# CL 36:3_36:4

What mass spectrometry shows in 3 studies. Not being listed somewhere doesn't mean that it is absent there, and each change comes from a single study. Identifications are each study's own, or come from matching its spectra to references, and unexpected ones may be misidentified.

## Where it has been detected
- brain (Mus musculus); 2 studies
- liver (Mus musculus); 2 studies
- whole body (Haemonchus contortus); 1 study
- adrenal gland (Mus musculus); 1 study
- brown adipose tissue (Mus musculus); 1 study
- ear skin (Mus musculus); 1 study
- eye (Mus musculus); 1 study
- kidney (Mus musculus); 1 study
- skeletal muscle (Mus musculus); 1 study
- small intestine (Mus musculus); 1 study
- testis (Mus musculus); 1 study
- white adipose tissue (Mus musculus); 1 study